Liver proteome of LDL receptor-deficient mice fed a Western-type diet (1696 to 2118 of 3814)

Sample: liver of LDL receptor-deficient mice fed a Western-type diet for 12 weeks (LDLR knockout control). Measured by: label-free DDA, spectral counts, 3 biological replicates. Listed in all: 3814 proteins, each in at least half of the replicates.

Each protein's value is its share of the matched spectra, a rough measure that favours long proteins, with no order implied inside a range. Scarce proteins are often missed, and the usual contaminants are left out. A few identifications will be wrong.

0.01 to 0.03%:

| symbol | accession | description |
| --- | --- | --- |
| A2m | Q6GQT1 | Alpha-2-macroglobulin-P |
| Abcb8 | Q9CXJ4 | Mitochondrial potassium channel ATP-binding subunit |
| Abcg2 | Q7TMS5 | Broad substrate specificity ATP-binding cassette transporter ABCG2 |
| Acan | Q61282 | Aggrecan core protein |
| Ace | P09470 | Angiotensin-converting enzyme |
| Acot8 | P58137 | Acyl-coenzyme A thioesterase 8 |
| Acox3 | Q9EPL9 | Peroxisomal acyl-coenzyme A oxidase 3 |
| Actl6a | Q9Z2N8 | Actin-like protein 6A |
| Adck1 | Q9D0L4 | AarF domain-containing protein kinase 1 |
| Adi1 | Q99JT9 | Acireductone dioxygenase |
| Agps | Q8C0I1 | Alkyldihydroxyacetonephosphate synthase, peroxisomal |
| Ahsa1 | Q8BK64 | Activator of 90 kDa heat shock protein ATPase homolog 1 |
| Akap1 | O08715 | A-kinase anchor protein 1, mitochondrial |
| Akr1e2 | Q9DCT1 | 1,5-anhydro-D-fructose reductase |
| Alg2 | Q9DBE8 | Alpha-1,3/1,6-mannosyltransferase ALG2 |
| Amt | Q8CFA2 | Aminomethyltransferase, mitochondrial |
| Amy2a5 | P00688 | Pancreatic alpha-amylase 2a5 |
| Ank3 | G5E8K5 | Ankyrin-3 |
| Anxa3 | O35639 | Annexin A3 |
| Ap1g1 | P22892 | AP-1 complex subunit gamma-1 |
| Ap1m2 | Q9WVP1 | AP-1 complex subunit mu-2 |
| Ap3d1 | O54774 | AP-3 complex subunit delta-1 |
| Apcs | P12246 | Serum amyloid P-component |
| Apoa2 | P09813 | Apolipoprotein A-II |
| Apoc3 | P33622 | Apolipoprotein C-III |
| Apod | P51910 | Apolipoprotein D |
| Aqp1 | Q02013 | Aquaporin-1 |
| Arf6 | P62331 | ADP-ribosylation factor 6 |
| Arfgef2 | A2A5R2 | Brefeldin A-inhibited guanine nucleotide-exchange protein 2 |
| Arhgdib | Q61599 | Rho GDP-dissociation inhibitor 2 |
| Armc1 | Q9D7A8 | Armadillo repeat-containing protein 1 |
| Arpc1a | Q9R0Q6 | Actin-related protein 2/3 complex subunit 1A |
| As3mt | Q91WU5 | Arsenite methyltransferase |
| Atl1 | Q8BH66 | Atlastin-1 |
| Atp2a3 | Q64518 | Sarcoplasmic/endoplasmic reticulum calcium ATPase 3 |
| Atp5f1e | P56382 | ATP synthase F(1) complex subunit epsilon, mitochondrial |
| Atp5if1 | O35143 | ATPase inhibitor, mitochondrial |
| Atp6v1g1 | Q9CR51 | V-type proton ATPase subunit G 1 |
| Atp8a1 | P70704 | Phospholipid-transporting ATPase IA |
| Atxn2l | Q7TQH0 | Ataxin-2-like protein |
| Bag6 | Q9Z1R2 | Large proline-rich protein BAG6 |
| Bcap31 | Q61335 | B-cell receptor-associated protein 31 |
| Bgn | P28653 | Biglycan |
| Brd3 | Q8K2F0 | Bromodomain-containing protein 3 |
| Btf3 | Q64152 | Transcription factor BTF3 |
| Btnl10 | Q9JK39 | Butyrophilin-like protein 10 |
| Bub1b | Q9Z1S0 | Mitotic checkpoint serine/threonine-protein kinase BUB1 beta |
| Ca5b | Q9QZA0 | Carbonic anhydrase 5B, mitochondrial |
| Cacna1s | Q02789 | Voltage-dependent L-type calcium channel subunit alpha-1S |
| Cacna2d1 | O08532 | Voltage-dependent calcium channel subunit alpha-2/delta-1 |
| Cadm3 | Q99N28 | Cell adhesion molecule 3 |
| Calu | O35887 | Calumenin |
| Camkv | Q3UHL1 | CaM kinase-like vesicle-associated protein |
| Capns1 | O88456 | Calpain small subunit 1 |
| Capza1 | P47753 | F-actin-capping protein subunit alpha-1 |
| Carmil1 | Q6EDY6 | F-actin-uncapping protein LRRC16A |
| Caskin1 | Q6P9K8 | Caskin-1 |
| Cbr2 | P08074 | Carbonyl reductase [NADPH] 2 |
| Ccdc47 | Q9D024 | PAT complex subunit CCDC47 |
| Ccdc51 | Q3URS9 | Mitochondrial potassium channel |
| Ccdc90b | Q8C3X2 | Coiled-coil domain-containing protein 90B, mitochondrial |
| Ccl8 | Q9Z121 | C-C motif chemokine 8 |
| Cd81 | P35762 | CD81 antigen |
| Cdh13 | Q9WTR5 | Cadherin-13 |
| Cfl2 | P45591 | Cofilin-2 |
| Chchd4 | Q8VEA4 | Mitochondrial intermembrane space import and assembly protein 40 |
| Chgb | P16014 | Secretogranin-1 |
| Ciapin1 | Q8WTY4 | Anamorsin |
| Cisd3 | B1AR13 | CDGSH iron-sulfur domain-containing protein 3, mitochondrial |
| Ckap4 | Q8BMK4 | Cytoskeleton-associated protein 4 |
| Ckmt2 | Q6P8J7 | Creatine kinase S-type, mitochondrial |
| Clic5 | Q8BXK9 | Chloride intracellular channel protein 5 |
| Clint1 | Q99KN9 | Clathrin interactor 1 |
| Clip1 | Q922J3 | CAP-Gly domain-containing linker protein 1 |
| Coa5 | Q99M07 | Cytochrome c oxidase assembly factor 5 |
| Col9a1 | Q05722 | Collagen alpha-1(IX) chain |
| Comp | Q9R0G6 | Cartilage oligomeric matrix protein |
| Cops2 | P61202 | COP9 signalosome complex subunit 2 |
| Copz1 | P61924 | Coatomer subunit zeta-1 |
| Coq3 | Q8BMS4 | Ubiquinone biosynthesis O-methyltransferase, mitochondrial |
| Cox16 | Q9CR63 | Cytochrome c oxidase assembly protein COX16 homolog, mitochondrial |
| Crk | Q64010 | Adapter molecule crk |
| Crtap | Q9CYD3 | Cartilage-associated protein |
| Cryl1 | Q99KP3 | Lambda-crystallin homolog |
| Csde1 | Q91W50 | Cold shock domain-containing protein E1 |
| Csf1r | P09581 | Macrophage colony-stimulating factor 1 receptor |
| Cyb5r1 | Q9DB73 | NADH-cytochrome b5 reductase 1 |
| Cyp2c37 | P56654 | Cytochrome P450 2C37 |
| Cyp3a25 | O09158 | Cytochrome P450 3A25 |
| Cyp4f14 | Q9EP75 | Leukotriene-B4 omega-hydroxylase 3 |
| Dars2 | Q8BIP0 | Aspartate--tRNA ligase, mitochondrial |
| Dcakd | Q8BHC4 | Dephospho-CoA kinase domain-containing protein |
| Dclk1 | Q9JLM8 | Serine/threonine-protein kinase DCLK1 |
| Dcps | Q9DAR7 | m7GpppX diphosphatase |
| Ddc | O88533 | Aromatic-L-amino-acid decarboxylase |
| Ddx17 | Q501J6 | Probable ATP-dependent RNA helicase DDX17 |
| Ddx19a | Q61655 | ATP-dependent RNA helicase DDX19A |
| Dhfr | P00375 | Dihydrofolate reductase |
| Dhx30 | Q99PU8 | ATP-dependent RNA helicase DHX30 |
| Dpep3 | Q9DA79 | Dipeptidase 3 |
| Dpysl3 | Q62188 | Dihydropyrimidinase-related protein 3 |
| Dpysl5 | Q9EQF6 | Dihydropyrimidinase-related protein 5 |
| Dsp | E9Q557 | Desmoplakin |
| Dysf | Q9ESD7 | Dysferlin |
| Eef1a2 | P62631 | Elongation factor 1-alpha 2 |
| Ehbp1l1 | Q99MS7 | EH domain-binding protein 1-like protein 1 |
| Ehd2 | Q8BH64 | EH domain-containing protein 2 |
| Ehd4 | Q9EQP2 | EH domain-containing protein 4 |
| Eif2a | Q8BJW6 | Eukaryotic translation initiation factor 2A |
| Eif3j1/Eif3j2 | Q3UGC7 | Eukaryotic translation initiation factor 3 subunit J-A |
| Eif4e | P63073 | Eukaryotic translation initiation factor 4E |
| Elob | P62869 | Elongin-B |
| Epb41 | P48193 | Protein 4.1 |
| Eps15l1 | Q60902 | Epidermal growth factor receptor substrate 15-like 1 |
| Erh | P84089 | Enhancer of rudimentary homolog |
| Ewsr1 | Q61545 | RNA-binding protein EWS |
| F9 | P16294 | Coagulation factor IX |
| Fis1 | Q9CQ92 | Mitochondrial fission 1 protein |
| Fkbp1a | P26883 | Peptidyl-prolyl cis-trans isomerase FKBP1A |
| Flot1 | O08917 | Flotillin-1 |
| Fmo2 | Q8K2I3 | Dimethylaniline monooxygenase [N-oxide-forming] 2 |
| Fmo3 | P97501 | Flavin-containing monooxygenase 3 |
| Fscn1 | Q61553 | Fascin |
| Fubp1 | Q91WJ8 | Far upstream element-binding protein 1 |
| Fus | P56959 | RNA-binding protein FUS |
| Fxr1 | Q61584 | RNA-binding protein FXR1 |
| Galnt2 | Q6PB93 | Polypeptide N-acetylgalactosaminyltransferase 2 |
| Gatad2b | Q8VHR5 | Transcriptional repressor p66-beta |
| Gba1 | P17439 | Lysosomal acid glucosylceramidase |
| Gchfr | P99025 | GTP cyclohydrolase 1 feedback regulatory protein |
| Gfpt1 | P47856 | Glutamine--fructose-6-phosphate aminotransferase [isomerizing] 1 |
| Git1 | Q68FF6 | ARF GTPase-activating protein GIT1 |
| Glrx | Q9QUH0 | Glutaredoxin-1 |
| Gmds | Q8K0C9 | GDP-mannose 4,6 dehydratase |
| Gna11 | P21278 | Guanine nucleotide-binding protein subunit alpha-11 |
| Gnai3 | Q9DC51 | Guanine nucleotide-binding protein G(i) subunit alpha-3 |
| Gnal | Q8CGK7 | Guanine nucleotide-binding protein G(olf) subunit alpha |
| Gne | Q91WG8 | Bifunctional UDP-N-acetylglucosamine 2-epimerase/N-acetylmannosamine kinase |
| Gnpnat1 | Q9JK38 | Glucosamine 6-phosphate N-acetyltransferase |
| Golga2 | Q921M4 | Golgin subfamily A member 2 |
| Gp1ba | O35930 | Platelet glycoprotein Ib alpha chain |
| Gpx3 | P46412 | Glutathione peroxidase 3 |
| Grk6/Grk5 | O70293 | G protein-coupled receptor kinase 6 |
| Gstm6 | O35660 | Glutathione S-transferase Mu 6 |
| H2-K1 | P01901 | H-2 class I histocompatibility antigen, K-B alpha chain |
| H2-L | P01897 | H-2 class I histocompatibility antigen, L-D alpha chain |
| H2ax | P27661 | Histone H2AX |
| H2az1/H2az2 | P0C0S6 | Histone H2A.Z |
| Hapln1 | Q9QUP5 | Hyaluronan and proteoglycan link protein 1 |
| Hectd1 | Q69ZR2 | E3 ubiquitin-protein ligase HECTD1 |
| Hgs | Q99LI8 | Hepatocyte growth factor-regulated tyrosine kinase substrate |
| Hnrnpd | Q60668 | Heterogeneous nuclear ribonucleoprotein D0 |
| Hnrnph2 | P70333 | Heterogeneous nuclear ribonucleoprotein H2 |
| Hnrnpll | Q921F4 | Heterogeneous nuclear ribonucleoprotein L-like |
| Hnrnpul1 | Q8VDM6 | Heterogeneous nuclear ribonucleoprotein U-like protein 1 |
| Hook3 | Q8BUK6 | Protein Hook homolog 3 |
| Hpf1 | Q8CFE2 | Histone PARylation factor 1 |
| Hsd3b7 | Q9EQC1 | 3 beta-hydroxysteroid dehydrogenase type 7 |
| Htra2 | Q9JIY5 | Serine protease HTRA2, mitochondrial |
| Igf2bp2 | Q5SF07 | Insulin-like growth factor 2 mRNA-binding protein 2 |
| Impa1 | O55023 | Inositol monophosphatase 1 |
| Impdh2 | P24547 | Inosine-5'-monophosphate dehydrogenase 2 |
| Iscu | Q9D7P6 | Iron-sulfur cluster assembly enzyme ISCU |
| Isoc1 | Q91V64 | Isochorismatase domain-containing protein 1 |
| Isoc2b | Q9DCC7 | Isochorismatase domain-containing protein 2B |
| Isyna1 | Q9JHU9 | Inositol-3-phosphate synthase 1 |
| Itga3 | Q62470 | Integrin alpha-3 |
| Itm2b | O89051 | Integral membrane protein 2B |
| Khdc3 | Q9CWU5 | KH domain-containing protein 3 |
| Kpna1 | Q60960 | Importin subunit alpha-5 |
| Kpna2 | P52293 | Importin subunit alpha-1 |
| Kpna4 | O35343 | Importin subunit alpha-3 |
| Krt7 | Q9DCV7 | Keratin, type II cytoskeletal 7 |
| Lamp2 | P17047 | Lysosome-associated membrane glycoprotein 2 |
| Lars2 | Q8VDC0 | Probable leucine--tRNA ligase, mitochondrial |
| Lemd3 | Q9WU40 | Inner nuclear membrane protein Man1 |
| Lgals3 | P16110 | Galectin-3 |
| Lgalsl | Q8VED9 | Galectin-related protein |
| Limch1 | Q3UH68 | LIM and calponin homology domains-containing protein 1 |
| Limd1 | Q9QXD8 | LIM domain-containing protein 1 |
| Lrpap1 | P55302 | Alpha-2-macroglobulin receptor-associated protein |
| Lss | Q8BLN5 | Lanosterol synthase |
| Ltf | P08071 | Lactotransferrin |
| Lum | P51885 | Lumican |
| Mag | P20917 | Myelin-associated glycoprotein |
| Maip1 | Q8BHE8 | m-AAA protease-interacting protein 1, mitochondrial |
| Man2b2 | O54782 | Epididymis-specific alpha-mannosidase |
| Manf | Q9CXI5 | Mesencephalic astrocyte-derived neurotrophic factor |
| Map2k1 | P31938 | Dual specificity mitogen-activated protein kinase kinase 1 |
| Mbp | P04370 | Myelin basic protein |
| Mcat | Q8R3F5 | Malonyl-CoA-acyl carrier protein transacylase, mitochondrial |
| Mcfd2 | Q8K5B2 | Multiple coagulation factor deficiency protein 2 homolog |
| Mcpt4 | P21812 | Mast cell protease 4 |
| Mcu | Q3UMR5 | Calcium uniporter protein, mitochondrial |
| Mfge8 | P21956 | Lactadherin |
| Mia2 | Q91ZV0 | Melanoma inhibitory activity protein 2 |
| Mipep | A6H611 | Mitochondrial intermediate peptidase |
| Mrc1 | Q61830 | Macrophage mannose receptor 1 |
| Mrpl11 | Q9CQF0 | Large ribosomal subunit protein uL11m |
| Mrpl15 | Q9CPR5 | Large ribosomal subunit protein uL15m |
| Mrpl37 | Q921S7 | Large ribosomal subunit protein mL37 |
| Mrpl39 | Q9JKF7 | Large ribosomal subunit protein mL39 |
| Mrpl40 | Q9Z2Q5 | Large ribosomal subunit protein mL40 |
| Mrpl54 | Q9CPW3 | Large ribosomal subunit protein mL54 |
| Mrpl9 | Q99N94 | Large ribosomal subunit protein bL9m |
| Mrps15 | Q9DC71 | Small ribosomal subunit protein uS15m |
| Mrps22 | Q9CXW2 | Small ribosomal subunit protein mS22 |
| Mrps27 | Q8BK72 | Small ribosomal subunit protein mS27 |
| Mrps31 | Q61733 | Small ribosomal subunit protein mS31 |
| Mrrf | Q9D6S7 | Ribosome-recycling factor, mitochondrial |
| Mta2 | Q9R190 | Metastasis-associated protein MTA2 |
| Mtatp6 | P00848 | ATP synthase F(0) complex subunit a |
| Mtmr14 | Q8VEL2 | Phosphatidylinositol-3,5-bisphosphate 3-phosphatase MTMR14 |
| Mtnd1 | P03888 | NADH-ubiquinone oxidoreductase chain 1 |
| Mtnd5 | P03921 | NADH-ubiquinone oxidoreductase chain 5 |
| Mtpap | Q9D0D3 | Poly(A) RNA polymerase, mitochondrial |
| Muc2 | Q80Z19 | Mucin-2 |
| Mug2 | P28666 | Murinoglobulin-2 |
| Mup1 | P11588 | Major urinary protein 1 |
| Mybph | P70402 | Myosin-binding protein H |
| Myh7 | Q91Z83 | Myosin-7 |
| Myl4 | P09541 | Myosin light chain 4 |
| Myo1d | Q5SYD0 | Unconventional myosin-Id |
| Naa50 | Q6PGB6 | N-alpha-acetyltransferase 50 |
| Nans | Q99J77 | N-acetylneuraminate-9-phosphate synthase |
| Nasp | Q99MD9 | Nuclear autoantigenic sperm protein |
| Nat8f2 | Q8CHQ9 | N-acetyltransferase family 8 member 2 |
| Nceh1 | Q8BLF1 | Neutral cholesterol ester hydrolase 1 |
| Ndrg3 | Q9QYF9 | Protein NDRG3 |
| Ndufa2 | Q9CQ75 | NADH dehydrogenase [ubiquinone] 1 alpha subcomplex subunit 2 |
| Ndufb11 | O09111 | NADH dehydrogenase [ubiquinone] 1 beta subcomplex subunit 11, mitochondrial |
| Ndufv3 | Q8BK30 | NADH dehydrogenase [ubiquinone] flavoprotein 3, mitochondrial |
| Negr1 | Q80Z24 | Neuronal growth regulator 1 |
| Nfe2l2 | Q60795 | Nuclear factor erythroid 2-related factor 2 |
| Nif3l1 | Q9EQ80 | NIF3-like protein 1 |
| Nipsnap2 | O55126 | Protein NipSnap homolog 2 |
| Nipsnap3b | Q9CQE1 | Protein NipSnap homolog 3B |
| Nlrp9a | Q66X03 | NACHT, LRR and PYD domains-containing protein 9A |
| Nmt1 | O70310 | Glycylpeptide N-tetradecanoyltransferase 1 |
| Nptn | P97300 | Neuroplastin |
| Nsdhl | Q9R1J0 | Sterol-4-alpha-carboxylate 3-dehydrogenase, decarboxylating |
| Nt5dc3 | Q3UHB1 | 5'-nucleotidase domain-containing protein 3 |
| Nubpl | Q9CWD8 | Iron-sulfur cluster transfer protein NUBPL |
| Nudt8 | Q9CR24 | Mitochondrial coenzyme A diphosphatase NUDT8 |
| Nup133 | Q8R0G9 | Nuclear pore complex protein Nup133 |
| Nup35 | Q8R4R6 | Nucleoporin NUP35 |
| Oas1d | Q8VI95 | Inactive 2'-5'-oligoadenylate synthase 1D |
| Ogt | Q8CGY8 | UDP-N-acetylglucosamine--peptide N-acetylglucosaminyltransferase 110 kDa subunit |
| Ola1 | Q9CZ30 | Obg-like ATPase 1 |
| Oxct1 | Q9D0K2 | Succinyl-CoA:3-ketoacid coenzyme A transferase 1, mitochondrial |
| Papln | Q9EPX2 | Papilin |
| Papss1 | Q60967 | Bifunctional 3'-phosphoadenosine 5'-phosphosulfate synthase 1 |
| Pcmt1 | P23506 | Protein-L-isoaspartate(D-aspartate) O-methyltransferase |
| Pdxdc1 | Q99K01 | Pyridoxal-dependent decarboxylase domain-containing protein 1 |
| Pea15 | Q62048 | Astrocytic phosphoprotein PEA-15 |
| Pepd | Q11136 | Xaa-Pro dipeptidase |
| Pex1 | Q5BL07 | Peroxisomal ATPase PEX1 |
| Pex11b | Q9Z210 | Peroxisomal membrane protein 11B |
| Pex6 | Q99LC9 | Peroxisomal ATPase PEX6 |
| Pfdn5 | Q9WU28 | Prefoldin subunit 5 |
| Pfkl | P12382 | ATP-dependent 6-phosphofructokinase, liver type |
| Pgam5 | Q8BX10 | Serine/threonine-protein phosphatase PGAM5, mitochondrial |
| Pgm2 | Q7TSV4 | Phosphopentomutase |
| Pgs1 | Q8BHF7 | CDP-diacylglycerol--glycerol-3-phosphate 3-phosphatidyltransferase, mitochondrial |
| Phpt1 | Q9DAK9 | 14 kDa phosphohistidine phosphatase |
| Pi4ka | E9Q3L2 | Phosphatidylinositol 4-kinase alpha |
| Pitpna | P53810 | Phosphatidylinositol transfer protein alpha isoform |
| Pitpnb | P53811 | Phosphatidylinositol transfer protein beta isoform |
| Pla2g7 | Q60963 | Platelet-activating factor acetylhydrolase |
| Pnpt1 | Q8K1R3 | Polyribonucleotide nucleotidyltransferase 1, mitochondrial |
| Ppox | P51175 | Protoporphyrinogen oxidase |
| Ppp1ca | P62137 | Serine/threonine-protein phosphatase PP1-alpha catalytic subunit |
| Ppp1cc | P63087 | Serine/threonine-protein phosphatase PP1-gamma catalytic subunit |
| Ppp1r21 | Q3TDD9 | Protein phosphatase 1 regulatory subunit 21 |
| Ppp1r7 | Q3UM45 | Protein phosphatase 1 regulatory subunit 7 |
| Prkar2b | P31324 | cAMP-dependent protein kinase type II-beta regulatory subunit |
| Proc | P33587 | Vitamin K-dependent protein C |
| Prpf6 | Q91YR7 | Pre-mRNA-processing factor 6 |
| Prpsap1 | Q9D0M1 | Phosphoribosyl pyrophosphate synthase-associated protein 1 |
| Psma3 | O70435 | Proteasome subunit alpha type-3 |
| Psmb5 | O55234 | Proteasome subunit beta type-5 |
| Pter | Q60866 | N-acetyltaurine hydrolase |
| Ptgis | O35074 | Prostacyclin synthase |
| Ptpa | P58389 | Serine/threonine-protein phosphatase 2A activator |
| Pym1 | Q8CHP5 | Partner of Y14 and mago |
| Q8VE95 | Q8VE95 | UPF0598 protein C8orf82 homolog |
| Rab3c | P62823 | Ras-related protein Rab-3C |
| Rab3gap1 | Q80UJ7 | Rab3 GTPase-activating protein catalytic subunit |
| Rab3gap2 | Q8BMG7 | Rab3 GTPase-activating protein non-catalytic subunit |
| Rab4a | P56371 | Ras-related protein Rab-4A |
| Raly | Q64012 | RNA-binding protein Raly |
| Rap1b | Q99JI6 | Ras-related protein Rap-1b |
| Raver1 | Q9CW46 | Ribonucleoprotein PTB-binding 1 |
| Rbbp4 | Q60972 | Histone-binding protein RBBP4 |
| Rbm47 | Q91WT8 | RNA-binding protein 47 |
| Rcc2 | Q8BK67 | Protein RCC2 |
| Rcn2 | Q8BP92 | Reticulocalbin-2 |
| Rdh11 | Q9QYF1 | Retinol dehydrogenase 11 |
| Reep6 | Q9JM62 | Receptor expression-enhancing protein 6 |
| Rhot1 | Q8BG51 | Mitochondrial Rho GTPase 1 |
| Rims1 | Q99NE5 | Regulating synaptic membrane exocytosis protein 1 |
| Rmdn1 | Q9DCV4 | Regulator of microtubule dynamics protein 1 |
| Rnase4 | Q9JJH1 | Ribonuclease 4 |
| Rpl36a | P83882 | Large ribosomal subunit protein eL42 |
| Rpl37a | P61514 | Large ribosomal subunit protein eL43 |
| Rps28 | P62858 | Small ribosomal subunit protein eS28 |
| Ruvbl1 | P60122 | RuvB-like 1 |
| S100a8 | P27005 | Protein S100-A8 |
| Saa4 | P31532 | Serum amyloid A-4 protein |
| Safb/Safb2 | D3YXK2 | Scaffold attachment factor B1 |
| Scamp3 | O35609 | Secretory carrier-associated membrane protein 3 |
| Scarb2 | O35114 | Lysosome membrane protein 2 |
| Sccpdh | Q8R127 | Saccharopine dehydrogenase-like oxidoreductase |
| Scrn2 | Q8VCA8 | Secernin-2 |
| Sec11a | Q9R0P6 | Signal peptidase complex catalytic subunit SEC11A |
| Sec61b | Q9CQS8 | Protein transport protein Sec61 subunit beta |
| Sec63 | Q8VHE0 | Translocation protein SEC63 homolog |
| Serpina1d | Q00897 | Alpha-1-antitrypsin 1-4 |
| Serpina3m | Q03734 | Serine protease inhibitor A3M |
| Serpinb1a | Q9D154 | Leukocyte elastase inhibitor A |
| Serpind1 | P49182 | Heparin cofactor 2 |
| Set | Q9EQU5 | Protein SET |
| Sf1 | Q64213 | Splicing factor 1 |
| Sf3a2 | Q62203 | Splicing factor 3A subunit 2 |
| Sf3b5 | Q923D4 | Splicing factor 3B subunit 5 |
| Sfxn2 | Q925N2 | Sideroflexin-2 |
| Sfxn3 | Q91V61 | Sideroflexin-3 |
| Sgta | Q8BJU0 | Small glutamine-rich tetratricopeptide repeat-containing protein alpha |
| Sirpa | P97797 | Tyrosine-protein phosphatase non-receptor type substrate 1 |
| Sirt2 | Q8VDQ8 | NAD-dependent protein deacetylase sirtuin-2 |
| Sirt3 | Q8R104 | NAD-dependent protein deacetylase sirtuin-3 |
| Slc12a7 | Q9WVL3 | Solute carrier family 12 member 7 |
| Slc25a19 | Q9DAM5 | Mitochondrial thiamine pyrophosphate carrier |
| Slc25a24 | Q8BMD8 | Mitochondrial adenyl nucleotide antiporter SLC25A24 |
| Slc25a31 | Q3V132 | ADP/ATP translocase 4 |
| Slc25a35 | Q5SWT3 | Solute carrier family 25 member 35 |
| Slc25a40 | Q8BGP6 | Mitochondrial glutathione transporter SLC25A40 |
| Slc25a42 | Q8R0Y8 | Mitochondrial coenzyme A transporter SLC25A42 |
| Slc29a1 | Q9JIM1 | Equilibrative nucleoside transporter 1 |
| Slc3a2 | P10852 | Amino acid transporter heavy chain SLC3A2 |
| Slk | O54988 | STE20-like serine/threonine-protein kinase |
| Smap2 | Q7TN29 | Stromal membrane-associated protein 2 |
| Smarca5 | Q91ZW3 | SWI/SNF-related matrix-associated actin-dependent regulator of chromatin subfamily A member 5 |
| Smc3 | Q9CW03 | Structural maintenance of chromosomes protein 3 |
| Sncg | Q9Z0F7 | Gamma-synuclein |
| Snrnp70 | Q62376 | U1 small nuclear ribonucleoprotein 70 kDa |
| Snrpc | Q62241 | U1 small nuclear ribonucleoprotein C |
| Snu13 | Q9D0T1 | NHP2-like protein 1 |
| Snx5 | Q9D8U8 | Sorting nexin-5 |
| Spg7 | Q3ULF4 | Mitochondrial inner membrane m-AAA protease component paraplegin |
| Spta1 | P08032 | Spectrin alpha chain, erythrocytic 1 |
| Srrt | Q99MR6 | Serrate RNA effector molecule homolog |
| Srsf3 | P84104 | Serine/arginine-rich splicing factor 3 |
| Ssbp1 | Q9CYR0 | Single-stranded DNA-binding protein, mitochondrial |
| Stom | P54116 | Stomatin |
| Strn3 | Q9ERG2 | Striatin-3 |
| Stx16 | Q8BVI5 | Syntaxin-16 |
| Stx8 | O88983 | Syntaxin-8 |
| Supv3l1 | Q80YD1 | ATP-dependent RNA helicase SUPV3L1, mitochondrial |
| Sv2a | Q9JIS5 | Synaptic vesicle glycoprotein 2A |
| Synj1 | Q8CHC4 | Synaptojanin-1 |
| Synm | Q70IV5 | Synemin |
| Synpo2 | Q91YE8 | Synaptopodin-2 |
| Taco1 | Q8K0Z7 | Translational activator of cytochrome c oxidase 1 |
| Tagln | P37804 | Transgelin |
| Tamm41 | Q3TUH1 | Phosphatidate cytidylyltransferase, mitochondrial |
| Tbca | P48428 | Tubulin-specific chaperone A |
| Tbrg4 | Q91YM4 | FAST kinase domain-containing protein 4 |
| Tcea1 | P10711 | Transcription elongation factor A protein 1 |
| Tcof1 | O08784 | Treacle protein |
| Tdrd1 | Q99MV1 | Tudor domain-containing protein 1 |
| Tex10 | Q3URQ0 | Testis-expressed protein 10 |
| Thnsl1 | Q8BH55 | Threonine synthase-like 1 |
| Thnsl2 | Q80W22 | Threonine synthase-like 2 |
| Thop1 | Q8C1A5 | Thimet oligopeptidase |
| Thrsp | Q62264 | Thyroid hormone-inducible hepatic protein |
| Timm17a | Q9Z0V8 | Mitochondrial import inner membrane translocase subunit Tim17-A |
| Timm8a1 | Q9WVA2 | Mitochondrial import inner membrane translocase subunit Tim8 A |
| Tmed10 | Q9D1D4 | Transmembrane emp24 domain-containing protein 10 |
| Tmem214 | Q8BM55 | Transmembrane protein 214 |
| Tmem30a | Q8VEK0 | Cell cycle control protein 50A |
| Tmod2 | Q9JKK7 | Tropomodulin-2 |
| Tomm40 | Q9QYA2 | Mitochondrial import receptor subunit TOM40 homolog |
| Tra2b | P62996 | Transformer-2 protein homolog beta |
| Trabd | Q99JY4 | TraB domain-containing protein |
| Trim25 | Q61510 | E3 ubiquitin/ISG15 ligase TRIM25 |
| Trim72 | Q1XH17 | Tripartite motif-containing protein 72 |
| Trip12 | G5E870 | E3 ubiquitin-protein ligase TRIP12 |
| Ttll12 | Q3UDE2 | Tubulin--tyrosine ligase-like protein 12 |
| Twf1 | Q91YR1 | Twinfilin-1 |
| Txn2 | P97493 | Thioredoxin, mitochondrial |
| Tymp | Q99N42 | Thymidine phosphorylase |
| U2af1 | Q9D883 | Splicing factor U2AF 35 kDa subunit |
| U2af2 | P26369 | Splicing factor U2AF 65 kDa subunit |
| Ube2k | P61087 | Ubiquitin-conjugating enzyme E2 K |
| Ube2o | Q6ZPJ3 | (E3-independent) E2 ubiquitin-conjugating enzyme UBE2O |
| Ubxn4 | Q8VCH8 | UBX domain-containing protein 4 |
| Usp10 | P52479 | Ubiquitin carboxyl-terminal hydrolase 10 |
| Vars2 | Q3U2A8 | Valine--tRNA ligase, mitochondrial |
| Vnn1 | Q9Z0K8 | Pantetheinase |
| Vps13c | Q8BX70 | Intermembrane lipid transfer protein VPS13C |
| Vps29 | Q9QZ88 | Vacuolar protein sorting-associated protein 29 |
| Vps39 | Q8R5L3 | Vam6/Vps39-like protein |
| Wrnip1 | Q91XU0 | ATPase WRNIP1 |
| Xpo7 | Q9EPK7 | Exportin-7 |
| Xrn2 | Q9DBR1 | 5'-3' exoribonuclease 2 |
| Ykt6 | Q9CQW1 | Synaptobrevin homolog YKT6 |
| Zc2hc1a | Q8BJH1 | Zinc finger C2HC domain-containing protein 1A |
| Zc3h15 | Q3TIV5 | Zinc finger CCCH domain-containing protein 15 |
| Zmpste24 | Q80W54 | CAAX prenyl protease 1 homolog |

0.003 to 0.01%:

| symbol | protein id | name |
| --- | --- | --- |
| Aldh1l2 | Q8K009 | Mitochondrial 10-formyltetrahydrofolate dehydrogenase |
| Ap3m1 | Q9JKC8 | AP-3 complex subunit mu-1 |
| Ctss | O70370 | Cathepsin S |
| Dao | P18894 | D-amino-acid oxidase |
| F12 | Q80YC5 | Coagulation factor XII |
| Gria2 | P23819 | Glutamate receptor 2 |
| Hspa12a | Q8K0U4 | Heat shock 70 kDa protein 12A |
| P01864 | P01864 | Ig gamma-2A chain C region secreted form |
| Polr2g | P62488 | DNA-directed RNA polymerase II subunit RPB7 |
| Prg4 | Q9JM99 | Proteoglycan 4 |
| Psmd14 | O35593 | 26S proteasome non-ATPase regulatory subunit 14 |
| Sec23b | Q9D662 | Protein transport protein Sec23B |
| Tpd52l2 | Q9CYZ2 | Tumor protein D54 |